== rho GTPase-activating protein 24 isoform X1 (Arhgap24), Cavia porcellus [XP_003469445.1] ==

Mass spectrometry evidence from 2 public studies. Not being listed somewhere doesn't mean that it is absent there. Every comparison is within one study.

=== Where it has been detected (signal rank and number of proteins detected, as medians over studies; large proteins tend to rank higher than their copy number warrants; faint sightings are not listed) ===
* choroid [#3700 of 6700 (1 study)]

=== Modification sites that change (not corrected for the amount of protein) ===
* S370 phosphorylation (XP_003469445.1): aortic constriction plus isoproterenol heart failure vs sham control — left ventricle free wall of guinea pig hearts — 1.4-fold lower (n=4)
* T453 phosphorylation (XP_003469445.1): aortic constriction plus isoproterenol heart failure vs sham control — left ventricle free wall of guinea pig hearts — 1.6-fold lower (n=4)